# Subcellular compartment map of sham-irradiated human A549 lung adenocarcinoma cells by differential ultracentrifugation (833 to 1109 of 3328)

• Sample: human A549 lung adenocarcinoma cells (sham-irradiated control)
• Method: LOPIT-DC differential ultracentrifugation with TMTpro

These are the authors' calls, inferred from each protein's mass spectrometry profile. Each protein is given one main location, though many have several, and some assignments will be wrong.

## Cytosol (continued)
• NUDT5 [annotated in UniProt as nucleus]
• NUDT9 [annotated in UniProt as mitochondrion]
• NUTF2
• NXN
• OGA
• OGFOD1
• OGFR
• OLA1
• OPLAH
• OPTN
• OSBP
• OSGEP
• OTUB1
• OTUD5 [annotated in UniProt as nucleus]
• OTULIN
• OXSR1
• PAFAH1B1
• PAFAH1B2
• PAFAH1B3
• PAICS
• PAIP2
• PAK1
• PAK2
• PANK4
• PAPOLA
• PAPSS1
• PAPSS2
• PARK7
• PATJ
• PBDC1
• PCBD1
• PCMT1
• PCMTD1
• PCNA [annotated in UniProt as nucleus]
• PCTP
• PCYT1A
• PCYT2
• PDCD2L
• PDCD5
• PDCD6
• PDCD6IP
• PDE12 [annotated in UniProt as mitochondrion]
• PDE4D
• PDLIM1
• PDLIM2
• PDPK1
• PDXDC1
• PDXK
• PDXP
• PEA15
• PEBP1
• PEF1
• PEPD
• PEX19
• PFAS
• PFDN1
• PFDN2
• PFDN4
• PFDN5
• PFDN6
• PFKL
• PFKM
• PFKP
• PFN1
• PFN2
• PGAM1
• PGD
• PGK1
• PGK2
• PGLS
• PGM1
• PGM2
• PGM2L1
• PGM3
• PGP
• PHACTR4
• PHAX
• PHGDH
• PHKA1 [annotated in UniProt as cell membrane]
• PHPT1
• PIN1
• PIR
• PITHD1
• PITPNA
• PITPNB [annotated in UniProt as Golgi and endoplasmic reticulum]
• PKM
• PLA2G4A
• PLAA
• PLCG1 [annotated in UniProt as cell projection and lamellipodium]
• PLIN3
• PLPBP
• PLS1
• PLS3
• PM20D2
• PML
• PMM2
• PMVK
• PNISR [annotated in UniProt as nucleus]
• PNMA2 [annotated in UniProt as nucleus and nucleolus]
• PNP
• PNPO
• POLE3 [annotated in UniProt as nucleus]
• POLE4 [annotated in UniProt as nucleus]
• POLR2M [annotated in UniProt as nucleus]
• POMP
• PPA1
• PPAT
• PPCS
• PPID
• PPIL3
• PPM1A
• PPM1B
• PPM1F
• PPM1G
• PPME1
• PPP1R11
• PPP1R2
• PPP1R7 [annotated in UniProt as nucleus]
• PPP2CA
• PPP2CB
• PPP2R1A
• PPP2R1B
• PPP2R2A
• PPP2R5A
• PPP2R5D
• PPP2R5E
• PPP3CA
• PPP3R1
• PPP4C
• PPP4R1
• PPP4R2
• PPP4R3A
• PPP5C
• PPP6C
• PPP6R1
• PPP6R3
• PRDX6
• PREP
• PREPL
• PRIM2
• PRKAA1
• PRKACB
• PRKAG1
• PRKAR1A [annotated in UniProt as cell membrane]
• PRKCA
• PRKD2
• PRKRIP1 [annotated in UniProt as nucleus and nucleolus]
• PRMT1
• PRMT3
• PRMT5
• PRTFDC1
• PRUNE1
• PSAT1
• PSMD10
• PSMD5
• PSMD9
• PSME3
• PSME3IP1 [annotated in UniProt as nucleus]
• PSMF1
• PSMG1
• PSMG2 [annotated in UniProt as nucleus]
• PSPH
• PTER
• PTGES3
• PTGR1
• PTGR2
• PTMA [annotated in UniProt as nucleus]
• PTMS
• PTPA
• PTPN12
• PTRHD1
• PUDP
• PXN
• PYCARD
• PYCR3
• PYGB
• PYGL
• QDPR
• QNG1
• RABEP1
• RABEP2
• RABEPK
• RABGAP1
• RABGAP1L
• RABGEF1
• RABGGTA
• RABL6
• RAD1 [annotated in UniProt as nucleus]
• RAD23A [annotated in UniProt as nucleus]
• RAD23B
• RAMAC [annotated in UniProt as nucleus]
• RAN
• RANBP1
• RANBP3
• RANGRF
• RAP1GDS1
• RAPGEF1 [annotated in UniProt as early endosome]
• RASA1
• RASSF2
• RBBP9
• RBCK1
• RBKS
• REL [annotated in UniProt as nucleus]
• RELA
• RELCH [annotated in UniProt as recycling endosome and Golgi]
• REXO2
• RGS10
• RHEB
• RHOC [annotated in UniProt as cell membrane and cleavage furrow]
• RHPN2
• RIC8A
• RILPL1
• RIMOC1
• RIN1
• RNASEH2C [annotated in UniProt as nucleus]
• RNF113A [annotated in UniProt as nucleus]
• RNF114
• RNF126
• RNF181
• RNH1
• RNMT [annotated in UniProt as nucleus]
• RNPEP [annotated in UniProt as secreted]
• RO60
• ROCK1
• RPA1 [annotated in UniProt as nucleus and pml body]
• RPA2 [annotated in UniProt as nucleus and pml body]
• RPA3 [annotated in UniProt as nucleus]
• RPAP1 [annotated in UniProt as nucleus]
• RPE
• RPIA
• RPS6KA1
• RPS6KA3
• RPS6KB1
• RPUSD2
• RRAGB
• RRAGC
• RRM1
• RRM2B
• RTF1 [annotated in UniProt as nucleus and nucleoplasm]
• RWDD1
• S100A11
• S100A13
• S100A3
• S100A4
• S100A6
• S100P
• SAAL1 [annotated in UniProt as nucleus]
• SAE1 [annotated in UniProt as nucleus]
• SAMHD1 [annotated in UniProt as nucleus and chromosome]
• SAP30BP [annotated in UniProt as nucleus]
• SARS1
• SART3
• SCLY
• SCRN1
• SCRN2
• SCRN3
• SDSL
• SEC14L2
• SEC16A
• SERPINB1
• SERPINB6
• SERPINB9
• SET
• SETD7 [annotated in UniProt as nucleus and chromosome]
• SFN
• SGTA
• SH3BGRL
• SH3BGRL3
• SH3GL1
• SHC1
• SHMT1
• SHPK
• SHTN1
• SIRT1
• SKP1
• SLC11A2 [annotated in UniProt as early endosome membrane and apical cell membrane]
• SLC4A1AP